Pi4kb – Phosphatidylinositol 4-kinase beta in Rattus norvegicus

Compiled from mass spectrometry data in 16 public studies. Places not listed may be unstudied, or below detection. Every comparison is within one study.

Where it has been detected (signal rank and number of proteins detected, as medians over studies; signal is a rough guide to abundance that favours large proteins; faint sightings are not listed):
* INS-1E cells  rank 2100 of 10000 (1 study)
* lateral septum  rank 2200 of 3800 (1 study)
* astrocytes  rank 2300 of 3700 (1 study)
* frontal cortex  rank 3000 of 5800 (2 studies)
* heart primordium  rank 3500 of 7200 (1 study)
* cultured neuronal cells  rank 3300 of 6300 (1 study)
* NR8383 cells  rank 3300 of 6000 (1 study)
* trigeminal ganglion  rank 3000 of 4800 (1 study)
* submandibular gland  rank 3100 of 4700 (1 study)
* neurointermediate lobe of pituitary  rank 4100 of 7400 (2 studies, 3800 to 4300)
* primitive heart tube  rank 4100 of 7100 (1 study)
* hippocampus  rank 4800 of 8500 (2 studies, 4600 to 4900)
* spinal cord  rank 4300 of 6700 (2 studies)

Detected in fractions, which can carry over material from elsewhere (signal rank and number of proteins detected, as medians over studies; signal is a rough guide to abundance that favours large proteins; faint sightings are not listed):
* INS-1E cells, cytoplasm  rank 1100 of 6800 (1 study)

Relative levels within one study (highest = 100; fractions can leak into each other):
* fractions of INS-1E cells: cytoplasm 100, whole 41, membranes 14, nucleus 7

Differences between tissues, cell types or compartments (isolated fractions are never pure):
* Rattus norvegicus INS-1E cells; cytoplasm vs total lysate: 1.9× higher (n=3)
* Rattus norvegicus INS-1E cells; membrane fraction vs total lysate: 3.3× lower (n=3)
* Rattus norvegicus INS-1E cells; nucleus vs total lysate: 6.4× lower (n=3)